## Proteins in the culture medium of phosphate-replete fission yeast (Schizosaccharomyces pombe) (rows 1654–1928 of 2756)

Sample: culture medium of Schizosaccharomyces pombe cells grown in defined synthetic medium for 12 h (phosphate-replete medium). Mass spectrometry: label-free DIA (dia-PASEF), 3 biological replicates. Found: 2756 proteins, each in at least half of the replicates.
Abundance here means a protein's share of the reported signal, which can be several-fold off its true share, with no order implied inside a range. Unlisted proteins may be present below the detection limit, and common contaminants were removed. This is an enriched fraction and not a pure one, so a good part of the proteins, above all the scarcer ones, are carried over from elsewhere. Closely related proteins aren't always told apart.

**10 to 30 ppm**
aap1 (Amino-acid permease 1): usual location: membrane; ach1 (Acetyl-CoA hydrolase): usual location: cytoplasm; act2 (Actin-related protein 3): usual location: cytoplasm and cytoskeleton; ade9 (C-1-tetrahydrofolate synthase, mitochondrial): usual location: mitochondrion; alr2 (Putative alanine racemase 2); arc5 (Actin-related protein 2/3 complex subunit 5): usual location: cytoplasm and cytoskeleton; arg5 (Carbamoyl phosphate synthase arginine-specific small chain): usual location: mitochondrion and cytoplasm; arp5 (Actin-like protein arp5): usual location: nucleus.
asp1 (Inositol hexakisphosphate and diphosphoinositol-pentakisphosphate kinase): usual location: cytoplasm and nucleus; atp4 (ATP synthase subunit 4, mitochondrial): usual location: mitochondrion; bpl1 (Biotin--protein ligase): usual location: cytoplasm; brl1 (E3 ubiquitin-protein ligase brl1): usual location: nucleus; byr4 (Protein byr4): usual location: cytoplasm; cbh1 (CENP-B homolog protein 1): usual location: nucleus and chromosome; cdc11 (Septation initiation network scaffold protein cdc11): usual location: cytoplasm and cytoskeleton; cdc73 (Cell division control protein 73): usual location: cytoplasm and nucleus.
cdk9 (Probable cyclin-dependent kinase 9): usual location: nucleus; ceg1 (mRNA-capping enzyme subunit alpha): usual location: nucleus; cft2 (Cleavage factor two protein 2): usual location: nucleus; chr1 (Chitin synthase regulatory factor 1); cid2 (Protein MIX23); cif1 (Calnexin-independence factor 1): usual location: nucleus and nucleolus; coa3 (Cytochrome c oxidase assembly factor 3, mitochondrial): usual location: mitochondrion; coq8 (Atypical kinase COQ8, mitochondrial): usual location: mitochondrion.
cox6 (Cytochrome c oxidase subunit 6, mitochondrial): usual location: mitochondrion; cps3 (Protein cps3): usual location: cytoplasm; csl4 (Exosome complex component csl4): usual location: nucleus and nucleolus; cut2 (Securin): usual location: cytoplasm and nucleus; cut3 (Structural maintenance of chromosomes protein 4): usual location: nucleus and cytoplasm; cwf19 (Pre-mRNA-splicing factor cwf19): usual location: nucleus; cwf2 (Pre-mRNA-splicing factor cwf2): usual location: nucleus; cwf26 (Pre-mRNA-splicing factor cwf26): usual location: cytoplasm and nucleus.
cwf7 (Pre-mRNA-splicing factor cwf7): usual location: nucleus; cys2 (Serine O-succinyltransferase): usual location: mitochondrion; dbp4 (ATP-dependent RNA helicase dbp4): usual location: nucleus and nucleolus; dep1 (Transcriptional regulatory protein dep1): usual location: nucleus; did2 (Vacuolar protein-sorting-associated protein 46): usual location: endosome membrane and endomembrane system; dph5 (Diphthine methyl ester synthase): usual location: cytoplasm; dsc2 (DSC E3 ubiquitin ligase complex subunit 2): usual location: Golgi; dsc3 (DSC E3 ubiquitin ligase complex subunit 3): usual location: endoplasmic reticulum and Golgi.
dsk1 (Protein kinase dsk1): usual location: cytoplasm and nucleus; ecm14 (Inactive metallocarboxypeptidase ecm14): usual location: endoplasmic reticulum and secreted; emp24 (Endosomal protein P24B): usual location: endoplasmic reticulum and Golgi; erg32 (Delta(7)-sterol 5(6)-desaturase erg32): usual location: endoplasmic reticulum and Golgi; erv25 (Endoplasmic reticulum vesicle protein 25): usual location: endoplasmic reticulum and Golgi; fsf1 (Sideroflexin fsf1): usual location: mitochondrion; fum1 (Fumarate hydratase, mitochondrial): usual location: mitochondrion and cytoplasm; gdp1 (Guanosine-diphosphatase): usual location: Golgi.
gef1 (Rho guanine nucleotide exchange factor gef1): usual location: cytoplasm; get4 (Golgi to ER traffic protein 4): usual location: cytoplasm; ght1 (High-affinity glucose transporter ght1): usual location: membrane; ght2 (High-affinity glucose transporter ght2): usual location: membrane; gpa1 (Guanine nucleotide-binding protein alpha-1 subunit); gyp1 (GTPase-activating protein gyp1): usual location: Golgi and cytoplasm; hap5 (Transcriptional activator hap5): usual location: nucleus; hdd1 (5'-deoxynucleotidase hdd1): usual location: cytoplasm and nucleus.
hem3 (Porphobilinogen deaminase); hhp2 (Casein kinase I homolog hhp2): usual location: nucleus; his7 (Histidine biosynthesis bifunctional protein his7): usual location: cytoplasm; hmt1 (Heavy metal tolerance protein): usual location: vacuole; hpc2 (Histone promoter control protein 2): usual location: nucleus; hrd1 (ERAD-associated E3 ubiquitin-protein ligase hrd1): usual location: endoplasmic reticulum; hrp1 (Chromodomain helicase hrp1): usual location: nucleus; hse1 (Class E vacuolar protein-sorting machinery protein hse1): usual location: endosome membrane.
hsf1 (Heat shock factor protein): usual location: nucleus; ibp1 (Dual specificity phosphatase ibp1): usual location: cytoplasm and nucleus; iec3 (INO80 complex subunit 3): usual location: nucleus; iec5 (INO80 complex subunit 5): usual location: nucleus; imp1 (Importin subunit alpha-2): usual location: cytoplasm and nucleus; isa1 (Iron-sulfur assembly protein 1): usual location: mitochondrion; isa2 (Iron-sulfur assembly protein 2): usual location: mitochondrion; isp4 (Sexual differentiation process protein isp4): usual location: endoplasmic reticulum.
its3 (Phosphatidylinositol 4-phosphate 5-kinase its3): usual location: cell membrane; ker1 (DNA-directed RNA polymerase I subunit rpa14): usual location: nucleus and nucleolus; lcb2 (Serine palmitoyltransferase 2): usual location: cytoplasm and endoplasmic reticulum; lip5 (Lipoyl synthase, mitochondrial): usual location: mitochondrion; lsd2 (Lysine-specific histone demethylase 2): usual location: nucleus; lsm1 (LSM1-LSM7 complex subunit lsm1): usual location: nucleus and cytoplasm; lsm3 (LSM complex subunit lsm3): usual location: nucleus and cytoplasm; mae1 (Malic acid transport protein): usual location: membrane.
mcm6 (DNA replication licensing factor mcm6): usual location: nucleus; med11 (Mediator of RNA polymerase II transcription subunit 11): usual location: cytoplasm and nucleus; med15 (Mediator of RNA polymerase II transcription subunit 15): usual location: nucleus; med27 (Mediator of RNA polymerase II transcription subunit 27): usual location: nucleus; met16 (Probable phosphoadenosine phosphosulfate reductase): usual location: cytoplasm and nucleus; mis16 (Histone acetyltransferase type B subunit 2): usual location: cytoplasm and nucleus; mis3 (KRR1 small subunit processome component homolog): usual location: nucleus and nucleolus; mlo2 (Protein mlo2).
mob2 (Maintenance of ploidy protein mob2): usual location: cytoplasm and cell cortex; mrpl33 (Large ribosomal subunit protein uL30m): usual location: mitochondrion; mrpl37 (Large ribosomal subunit protein mL54): usual location: mitochondrion; mrps9 (Small ribosomal subunit protein uS9m): usual location: mitochondrion; mud1 (UBA domain-containing protein Mud1): usual location: cytoplasm and cell membrane; mug135 (Meiotically up-regulated gene 135 protein): usual location: nucleus; mug35 (Meiotically up-regulated gene 35 protein): usual location: cytoplasm; mug72 (Meiotically up-regulated gene 72 protein): usual location: cytoplasm.
naf1 (H/ACA ribonucleoprotein complex non-core subunit NAF1): usual location: nucleus; nat10 (RNA cytidine acetyltransferase): usual location: nucleus and nucleolus; nmt1 (Glycylpeptide N-tetradecanoyltransferase): usual location: cytoplasm; nst1 (Stress response protein nst1): usual location: cytoplasm; nup44 (Nucleoporin nup44): usual location: cytoplasm and nucleus; nxt1 (NTF2-related export protein 1): usual location: nucleus; oaa1 (Oxaloacetate tautomerase oaa1, mitochondrial): usual location: mitochondrion and cytoplasm; ogm4 (Dolichyl-phosphate-mannose--protein mannosyltransferase 4): usual location: endoplasmic reticulum.
orc2 (Origin recognition complex subunit 2): usual location: nucleus and chromosome; otu1 (Putative ubiquitin thioesterase otu1): usual location: cytoplasm and nucleus; pam18 (Mitochondrial import inner membrane translocase subunit tim14): usual location: mitochondrion; pck2 (Protein kinase C-like 2); pcs60 (Oxalate--CoA ligase): usual location: peroxisome; pex14 (Peroxisomal membrane protein pex14): usual location: peroxisome; pi041 (Uncharacterized J domain-containing protein C17A3.05c): usual location: endoplasmic reticulum; pi067 (Uncharacterized transcriptional regulatory protein C27B12.11c): usual location: cytoplasm and nucleus.
pmh1 (RNA polymerase II transcription factor B subunit 3): usual location: cytoplasm and nucleus; pmr1 (Calcium-transporting ATPase 1): usual location: endoplasmic reticulum; pnu1 (Nuclease 1, mitochondrial): usual location: mitochondrion; por1 (Non-selective voltage-gated ion channel): usual location: mitochondrion; prp19 (Pre-mRNA-processing factor 19): usual location: nucleus; prp22 (Pre-mRNA-splicing factor ATP-dependent RNA helicase prp22): usual location: nucleus; prp24 (U4/U6 snRNA-associated-splicing factor prp24): usual location: nucleus; prp39 (Pre-mRNA-processing factor 39): usual location: nucleus.
prz1 (Transcriptional regulator prz1): usual location: nucleus and cytoplasm; pvg2 (Pyruvylated Gal-beta-1,3-epitope synthesis protein 2): usual location: endoplasmic reticulum and Golgi; pyp1 (Tyrosine-protein phosphatase 1): usual location: cytoplasm; qcr1 (Probable mitochondrial-processing peptidase subunit beta): usual location: mitochondrion; rad2 (Flap endonuclease 1): usual location: nucleus and nucleolus; rgf1 (Rho1 guanine nucleotide exchange factor 1): usual location: cytoplasm; rgf2 (Rho1 guanine nucleotide exchange factor 2): usual location: cytoplasm; ria1 (Ribosome assembly protein 1): usual location: cytoplasm.
rib2 (Diaminohydroxyphosphoribosylamino-pyrimidine deaminase): usual location: cytoplasm and nucleus; rio1 (Serine/threonine-protein kinase rio1): usual location: cytoplasm; rmt1 (Protein arginine N-methyltransferase 1): usual location: nucleus; rng2 (Ras GTPase-activating-like protein rng2): usual location: cytoplasm and cytoskeleton; rpb9 (DNA-directed RNA polymerase II subunit RPB9): usual location: nucleus and nucleolus; rpc40 (DNA-directed RNA polymerases I and III subunit RPAC1): usual location: nucleus; rpl2101 (Large ribosomal subunit protein eL21A): usual location: cytoplasm; rpl35b (Large ribosomal subunit protein eL33A): usual location: cytoplasm and nucleus.
rpn1302 (Proteasomal ubiquitin receptor ADRM1 homolog rpn1302): usual location: cytoplasm and nucleus; rpn7 (26S proteasome regulatory subunit rpn7): usual location: cytoplasm and nucleus; rps2402 (Small ribosomal subunit protein eS24B): usual location: cytoplasm and nucleus; rrf1 (Putative ribosomal recycling factor, mitochondrial): usual location: mitochondrion; rrg1 (Protein-lysine N-methyltransferase rrg1): usual location: cytoplasm and nucleus; rrp4 (Exosome complex component rrp4): usual location: cytoplasm and nucleus; rsm23 (Small ribosomal subunit protein mS29): usual location: mitochondrion; sap145 (Pre-mRNA-splicing factor sap145): usual location: nucleus and cytoplasm.
scr1 (DNA-binding protein scr1): usual location: nucleus; sec1 (Protein transport protein sec1): usual location: cytoplasm and nucleus; sec10 (Exocyst complex component sec10); sec26 (Coatomer subunit beta): usual location: cytoplasm and Golgi; sft1 (Protein transport protein sft1): usual location: Golgi; sgd1 (Suppressor of glycerol defect protein 1): usual location: nucleus and nucleolus; slu7 (Pre-mRNA-splicing factor slu7): usual location: nucleus; snf21 (Chromatin structure-remodeling complex subunit snf21): usual location: nucleus.
snu66 (U4/U6.U5 tri-snRNP-associated protein snu66): usual location: nucleus; sof1 (Protein sof1): usual location: nucleus and nucleolus; SPAC1039.11c (Uncharacterized family 31 glucosidase C1039.11c): usual location: spore wall; SPAC1071.03c (Uncharacterized protein C1071.03c): usual location: membrane; SPAC11E3.11c (PH and SEC7 domain-containing protein C11E3.11c); SPAC12G12.09 (Uncharacterized protein C12G12.09); SPAC13C5.05c (Phosphoacetylglucosamine mutase 1): usual location: cytoplasm and nucleus; SPAC13G6.09 (Uncharacterized protein C13G6.09).
SPAC14C4.04 (Uncharacterized protein C14C4.04); SPAC14C4.07 (Uncharacterized membrane protein C14C4.07): usual location: membrane; SPAC16E8.08 (Uncharacterized protein C16E8.08); SPAC17G6.03 (Uncharacterized protein C17G6.03): usual location: cytoplasm; SPAC17H9.02 (Uncharacterized helicase C17H9.02): usual location: nucleus; SPAC1952.08c (Pyridoxamine 5'-phosphate oxidase C1952.08c homolog): usual location: cytoplasm and nucleus; SPAC19A8.14 (Probable peptidyl-tRNA hydrolase 2); SPAC19G12.04 (Ureidoglycolate lyase).
SPAC1B1.04c (PAB-dependent poly(A)-specific ribonuclease subunit pan3-like): usual location: cytoplasm; SPAC1F5.03c (Putative oxidoreductase C1F5.03c): usual location: cytoplasm and membrane; SPAC1F5.06 (Heat shock protein 70 homolog lhs1): usual location: endoplasmic reticulum; SPAC22E12.01 (Uncharacterized transporter C22E12.01): usual location: membrane; SPAC22E12.19 (Uncharacterized protein C22E12.19): usual location: nucleus; SPAC23G3.12c (PDZ domain-containing protein C23G3.12c); SPAC24B11.05 (Uncharacterized protein C24B11.05); SPAC25G10.01 (Uncharacterized RNA-binding protein C25G10.01): usual location: nucleus.
SPAC26H5.05 (Ankyrin and IPT/TIG repeat-containing protein C26H5.05): usual location: vacuole; SPAC27D7.06 (Probable electron transfer flavoprotein subunit alpha, mitochondrial): usual location: mitochondrion; SPAC27F1.06c (Probable peptidyl-prolyl cis-trans isomerase C27F1.06c); SPAC2C4.10c (Uncharacterized protein C2C4.10c): usual location: cytoplasm and nucleus; SPAC2F7.02c (Uncharacterized protein C2F7.02c); SPAC31A2.04c (Probable proteasome subunit beta type-4): usual location: cytoplasm and nucleus; SPAC343.17c (Uncharacterized WD repeat-containing protein C343.17c); SPAC3H1.02c (Uncharacterized protein C3H1.02c).
SPAC3H8.07c (Probable prefoldin subunit 3); SPAC4F10.19c (Uncharacterized zinc-finger protein C4F10.19c); SPAC513.07 (Putative uncharacterized oxidoreductase C513.07): usual location: cytoplasm and nucleus; SPAC521.04c (Putative cation exchanger C521.04c): usual location: endoplasmic reticulum; SPAC607.07c (Uncharacterized protein C607.07c): usual location: Golgi; SPAC664.02c (Probable actin-related protein 8): usual location: nucleus; SPAC6B12.04c (Uncharacterized aminotransferase C6B12.04c): usual location: cytoplasm; SPAC6C3.08 (Ankyrin repeat-containing protein C6C3.08).
SPAC732.02c (Probable fructose-2,6-bisphosphatase C732.02c); SPAC7D4.05 (Putative uncharacterized hydrolase C7D4.05): usual location: cytoplasm and nucleus; SPAC806.02c (Probable cytosolic Fe-S cluster assembly factor SPAC806.02c): usual location: cytoplasm and nucleus; SPAC8C9.11 (Uncharacterized bolA-like protein C8C9.11); SPAP32A8.02 (Uncharacterized oxidoreductase P32A8.02): usual location: cytoplasm and nucleus; SPAP8A3.05 (Uncharacterized GTP-binding protein P8A3.05): usual location: cytoplasm and nucleus; SPAP8A3.06 (Splicing factor U2AF 23 kDa subunit): usual location: nucleus; SPAPB17E12.14c (Probable 6-phosphofructo-2-kinase PB17E12.14c).
SPAPB1E7.08c (Uncharacterized MFS-type transporter PB1E7.08c): usual location: endoplasmic reticulum and membrane; spb1 (AdoMet-dependent rRNA methyltransferase spb1): usual location: nucleus and nucleolus; spb70 (DNA polymerase alpha subunit B): usual location: nucleus and chromosome; SPBC119.03 (Probable catechol O-methyltransferase 1): usual location: cytoplasm and nucleus; SPBC1198.07c (Putative mannan endo-1,6-alpha-mannosidase C1198.07c): usual location: endoplasmic reticulum; SPBC15C4.05 (Uncharacterized helicase C15C4.05): usual location: cytoplasm; SPBC15D4.09c (Probable cystathionine gamma-synthase): usual location: cytoplasm and nucleus; SPBC1718.04 (Uncharacterized acyltransferase C1718.04): usual location: endoplasmic reticulum.
SPBC1778.09 (TBC domain-containing protein C1778.09): usual location: cytoplasm and nucleus; SPBC18E5.01 (Uncharacterized protein C18E5.01); SPBC18H10.07 (Uncharacterized protein C18H10.07): usual location: nucleus and nucleolus; SPBC19C2.10 (Uncharacterized protein C19C2.10): usual location: cytoplasm; SPBC215.06c (UPF0743 protein C215.06c): usual location: nucleus; SPBC21D10.11c (Probable cysteine desulfurase, mitochondrial): usual location: mitochondrion; SPBC26H8.12 (Putative holocytochrome-c synthase): usual location: mitochondrion; SPBC29A10.17 (Uncharacterized protein C29A10.17).
SPBC30B4.02c (G-patch and R3H domain-containing protein C30B4.02c): usual location: cytoplasm; SPBC354.07c (Oxysterol-binding protein homolog C354.07c): usual location: endoplasmic reticulum; SPBC36.11 (Uncharacterized protein C36.11): usual location: Golgi; SPBC365.01 (CRAL-TRIO domain-containing protein C365.01); SPBC3B8.08 (Uncharacterized protein C3B8.8): usual location: cytoplasm and nucleus; SPBC3E7.11c (Uncharacterized J domain-containing protein C3E7.11c): usual location: cytoplasm; SPBC3H7.02 (Probable sulfate permease C3H7.02): usual location: membrane; SPBC3H7.07c (Probable phosphoserine phosphatase).
SPBC3H7.13 (Uncharacterized protein C3H7.13): usual location: nucleus; SPBC4.03c (Uncharacterized protein C4.03c); SPBC428.10 (Uncharacterized protein C428.10): usual location: mitochondrion; SPBC887.12 (Phospholipid-transporting ATPase C887.12): usual location: endoplasmic reticulum and Golgi; SPBP35G2.02 (PITH domain-containing protein P35G2.02): usual location: cytoplasm and nucleus; SPBP4H10.12 (UPF0303 protein P4H10.12); SPBP8B7.18c (Putative hydroxymethylpyrimidine/phosphomethylpyrimidine kinase 2): usual location: cytoplasm; SPCC126.12 (Protein NIF3 homolog).
SPCC1393.13 (Damage-control phosphatase SPCC1393.13); SPCC162.06c (Uncharacterized protein C162.06c); SPCC1672.03c (Probable guanine deaminase); SPCC1672.07 (U3 small nucleolar RNA-associated protein 21 homolog): usual location: nucleus and nucleolus; SPCC320.05 (Probable sulfate permease C320.05): usual location: endoplasmic reticulum; SPCC4B3.13 (Uncharacterized transporter C4B3.13): usual location: vacuole; SPCC550.03c (Putative ATP-dependent RNA helicase C550.03c): usual location: cytoplasm; SPCC550.11 (Probable importin c550.11): usual location: cytoplasm and nucleus.
SPCC576.05 (SAC3 family protein 1): usual location: cytoplasm and nucleus; SPCC594.06c (Vacuolar morphogenesis protein 7 homolog): usual location: vacuole; SPCC622.15c (Uncharacterized protein C622.15c): usual location: cytoplasm and nucleus; SPCC663.13c (Uncharacterized N-acetyltransferase C663.13c): usual location: cytoplasm and nucleus; SPCC757.05c (Peptidase M20 domain-containing protein C757.05c): usual location: secreted; spn4 (Septin homolog spn4): usual location: cytoplasm and cell cortex; spo14 (Membrane glycoprotein spo14): usual location: endoplasmic reticulum and Golgi; spt20 (SAGA complex subunit Spt20): usual location: nucleus and cytoplasm.
srp68 (Signal recognition particle subunit srp68): usual location: cytoplasm and nucleus; ssb1 (Replication factor A protein 1): usual location: nucleus; stg1 (Transgelin): usual location: cytoplasm; stp1 (Low molecular weight phosphotyrosine protein phosphatase): usual location: cytoplasm; sxa2 (Carboxypeptidase sxa2): usual location: secreted; taf1 (Taz1-interacting factor 1): usual location: preautophagosomal structure membrane and vacuole; taf12 (SAGA complex/transcription factor TFIID complex subunit Taf12): usual location: nucleus; taf2 (Transcription initiation factor TFIID subunit 2): usual location: cytoplasm and nucleus.
tim50 (Mitochondrial import inner membrane translocase subunit tim50): usual location: mitochondrion; toa1 (Transcription initiation factor IIA large subunit): usual location: nucleus; tpr1 (Tetratricopeptide repeat protein 1); tps1 (Alpha,alpha-trehalose-phosphate synthase [UDP-forming]): usual location: cytoplasm and nucleus; trm5 (tRNA (guanine(37)-N(1))-methyltransferase): usual location: mitochondrion and nucleus; ubp16 (Probable ubiquitin carboxyl-terminal hydrolase 16); uch1 (Probable ubiquitin carboxyl-terminal hydrolase 1); uds1 (Up-regulated during septation protein 1): usual location: cytoplasm and cell tip.
ufe1 (Syntaxin ufe1): usual location: endoplasmic reticulum; ura7 (CTP synthase); usp107 (U1 snRNP-associated protein usp107): usual location: cytoplasm and nucleus; utp17 (U3 small nucleolar RNA-associated protein 17): usual location: nucleus and nucleolus; utp25 (U3 small nucleolar RNA-associated protein 25): usual location: nucleus and nucleolus; utr4 (Enolase-phosphatase E1): usual location: cytoplasm and nucleus; vid27 (Vacuolar import and degradation protein 27): usual location: cytoplasm; vps16 (Probable vacuolar protein sorting-associated protein 16 homolog).
vps52 (Vacuolar protein sorting-associated protein 52): usual location: Golgi; vps901 (Vacuolar protein sorting-associated protein vps901); zds1 (Protein zds1): usual location: cytoplasm.